**Homo sapiens CLCN2 – Chloride channel protein 2**

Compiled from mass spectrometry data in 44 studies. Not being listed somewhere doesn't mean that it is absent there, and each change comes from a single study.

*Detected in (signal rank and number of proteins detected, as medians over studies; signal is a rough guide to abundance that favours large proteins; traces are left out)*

* iPSC-derived midbrain progenitor cells	#2400 of 6700 (1 study)
* blastocyst	#2500 of 5800 (1 study)
* colon goblet cells	#2800 of 6800 (1 study)
* induced hepatocytes	#3000 of 5900 (1 study)
* NCI-H292 cells	#3700 of 6000 (1 study)
* PC-3 cells	#4600 of 9000 (1 study)
* melanoma cells	#4200 of 7400 (1 study)
* pancreas	#3900 of 6200 (1 study)
* SW1463 cells	#4600 of 8600 (1 study)
* colon organoids	#4100 of 6800 (1 study)
* 22Rv1 cells	#4200 of 7000 (2 studies, 3800 to 4700)
* BT-20 cells	#4700 of 8100 (1 study)
* NCI-H929 cells	#4900 of 8500 (1 study)
* KM12 cells	#4400 of 6700 (1 study)
* JJN-3 cells	#5100 of 8400 (1 study)
* SK-MEL-28 cells	#5900 of 11000 (1 study)
* MD55A3 cells	#5000 of 7700 (1 study)
* HCT116 cells	#5000 of 7300 (2 studies, 4800 to 5100)
* colorectal tumor	#5800 of 10000 (1 study)
* HEK293T cells	#5300 of 7800 (1 study)
* HepG2 cells	#5300 of 7900 (4 studies, 3300 to 5500)
* SU.86.86 cells	#5300 of 7900 (1 study)
* prostate cancer cells	#6000 of 9600 (1 study)
* LS1034 cells	#5400 of 7900 (1 study)
* LS180 cells	#6800 of 11000 (1 study)
* LNCaP cells	#6100 of 8800 (1 study)

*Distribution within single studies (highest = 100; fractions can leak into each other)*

* SK-BR-3 cells 100, HCC1569 cells 96, HCC1937 cells 74, HCC1954 cells 67, down to MCF7 cells 39
* BT-20 cells 100, HCC38 cells 91, T47D cells 71, SUM149PT cells 70, down to MDA-MB-157 cells 35
* HCC2157 cells 100, MDA-MB-453 cells 60, SUM185PE cells 58, HCC1599 cells 53, down to MDA-MB-468 cells 33
* fractions of HEK293T cells: REEP5-positive ER membrane vesicles 100, microsomes 37, whole 12

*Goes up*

* 22Rv1 prostate cancer cells vs benign RWPE-1 cells, both in MEM — human 22Rv1 prostate cancer cells vs human RWPE-1 benign prostate epithelial cells — 3.2× (n=3)
* adrenocortical tumour vs normal adrenal tissue — adrenal gland tissue from children — 1.5× (n=32)
* alpha variant SARS-CoV-2 (7 days) vs not infected — human Calu-3 lung adenocarcinoma cells — 1.5× (n=3)
* polychromatophilic stage vs late basophilic stage — FACS-sorted erythroid cells from in vitro differentiation of human CD34+ hematopoietic stem and progenitor cells — 1.5× (n=4)
* induced hepatocytes vs iPSCs, both control — induced hepatocytes differentiated from human iPSCs in culture vs human induced pluripotent stem cells — quantified only in iHep control (n=5)
* day 7 of differentiation vs day 0 iPSCs — human Ff-I01 iPSCs differentiated into hepatocyte-like cells in 2D culture — 2.3× (n=3)
* day 9 of differentiation vs day 0 iPSCs — human Ff-I01 iPSCs differentiated into hepatocyte-like cells in 2D culture — 2.7× (n=3)
* day 11 of differentiation vs day 0 iPSCs — human Ff-I01 iPSCs differentiated into hepatocyte-like cells in 2D culture — 2.8× (n=3)
* day 13 of differentiation vs day 0 iPSCs — human Ff-I01 iPSCs differentiated into hepatocyte-like cells in 2D culture — 2.6× (n=3)
* day 17 of differentiation vs day 0 iPSCs — human Ff-I01 iPSCs differentiated into hepatocyte-like cells in 2D culture — 2.6× (n=2)
* apical-out suspension culture vs Matrigel culture, both in differentiation medium for 6 days — human jejunal enteroids derived from adult stem cells — 4.2× (n=4)
* LNCaP prostate cancer cells vs benign RWPE-1 cells, both in MEM — human LNCaP prostate cancer cells vs human RWPE-1 benign prostate epithelial cells — 1.6× (n=3)
* tamoxifen-resistant (TAMR) vs parental, both serum-starved and unstimulated — human MCF7 breast cancer cells — quantified only in TAMR 0 min (n=3)
* 500 nM brequinar (7 days) vs DMSO — human PaTu-8902 pancreatic cancer cells — 2.1× (n=3)
* 5 uM brequinar (7 days) vs DMSO — human PaTu-8902 pancreatic cancer cells — 2× (n=3)
* 5 uM brequinar (24 h) vs DMSO — human PaTu-8988T pancreatic cancer cells — 1.8× (n=3)
* KSFM vs MEM culture medium in RWPE-1 cells — human RWPE-1 benign prostate epithelial cells — 1.6× (n=3)

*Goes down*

* CB039 (24 h) vs DMSO — human HCT-116 colon cancer cells — 2.3× (n=4)
* diclofenac vs DMSO vehicle — human HepG2 hepatoma cells — 1.6× (n=3)
* Crohn's disease vs healthy control — intestinal biopsies (ileum or colon) from newly diagnosed, treatment-naive patients and healthy controls — 2.4× (n=67)
* 10 nM R1881 vs ethanol vehicle — human LNCaP cells grown in charcoal-stripped serum medium — 1.6× (n=3)
* large cell neuroendocrine carcinoma vs adenocarcinoma — early-stage non-small cell lung cancer tumours — 1.8× (n=10)
* JNJ-64619178 plus indisulam (96 h) vs DMSO — human PSN1 pancreatic cancer cells — 1.6× (n=8)
* 12 h after enzymatic dissociation vs undissociated monolayer — human induced pluripotent stem cell-derived retinal pigment epithelium monolayers — 1.5× (n=3)
* 48 h after enzymatic dissociation vs undissociated monolayer — human induced pluripotent stem cell-derived retinal pigment epithelium monolayers — 1.9× (n=3)
* hypoxia vs normoxia, both at pH 6.4 — human SW1222 colorectal cancer cells — 1.7× (n=3)

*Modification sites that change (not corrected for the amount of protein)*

* S731 phosphorylation (P51788): cisplatin for 24 h vs untreated, V5-CT45 cells — human OVCAR5 ovarian cancer cells — 2.6× lower (n=4)
* T20 phosphorylation (P51788): vvDD-IL2 vaccinia virus infection vs mock — human PANC-1 pancreatic carcinoma cells — 1.6× lower (n=4)